**PF3D7_0723200, DUF8019 domain-containing protein in Plasmodium falciparum [Q8IBM1]**

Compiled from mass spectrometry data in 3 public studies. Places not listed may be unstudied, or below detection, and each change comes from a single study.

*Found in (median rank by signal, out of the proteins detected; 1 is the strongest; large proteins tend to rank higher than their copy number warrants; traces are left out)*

stage V gametocytes  rank 1000 of 2300 (1 study)
cultured cells  rank 2800 of 4200 (1 study)

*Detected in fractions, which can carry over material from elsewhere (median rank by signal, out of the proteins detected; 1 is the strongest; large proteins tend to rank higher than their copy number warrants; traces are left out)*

gametocytes, 45-60% sucrose fraction  rank 270 of 1700 (1 study)
gametocytes, 35-45% sucrose fraction  rank 310 of 1700 (1 study)

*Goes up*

DPL deletion vs wild type, day 6 — Plasmodium falciparum IGP2 gametocytes in cultured human red blood cells — 2-fold (n=4)
DPL deletion vs wild type, day 9 — Plasmodium falciparum IGP2 gametocytes in cultured human red blood cells — 2-fold (n=4)